**Danio rerio mkrn2 (makorin, ring finger protein, 2)**

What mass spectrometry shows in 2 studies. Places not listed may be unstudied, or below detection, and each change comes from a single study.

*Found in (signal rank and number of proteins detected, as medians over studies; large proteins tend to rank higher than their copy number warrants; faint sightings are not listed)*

ventricle  #3400 of 5000 (1 study)
atrium  #3500 of 5300 (1 study)
embryo  #4900 of 7700 (1 study)